**CELE_F42G10.1 – Peptidase_M13 domain-containing protein, Caenorhabditis elegans [Q09393]**

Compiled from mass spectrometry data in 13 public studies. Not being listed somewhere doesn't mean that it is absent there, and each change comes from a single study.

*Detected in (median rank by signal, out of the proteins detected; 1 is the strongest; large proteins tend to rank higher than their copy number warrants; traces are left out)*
- young adult: #2100 of 5200 (2 studies, 1500 to 2800)
- whole organism: #2200 of 4900 (2 studies, 2000 to 2300)
- whole animal: #2400 of 5500 (2 studies, 2100 to 2800)
- whole body: #2400 of 5100 (4 studies, 1800 to 3200)

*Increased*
- adult day 10 vs adult day 1, in single whole adult Caenorhabditis elegans worms: 1.8× (n=10)
- adult day 5 vs adult day 1, in single whole adult Caenorhabditis elegans worms: 1.8× (n=11)

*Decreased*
- L3 larvae (exiting dauer) vs dauer larvae, in whole daf-2(e1370) mutant Caenorhabditis elegans larvae: quantified only in dauer (n=3)
- added Sip1 vs no added chaperone, in soluble fraction of lysate from non-synchronized hsp-17 deletion Caenorhabditis elegans heated at 37 °C: 1.6× (n=4)
- day 5 vs day 1 of adulthood, wild type, in whole adult C. elegans worms: 1.6× (n=4)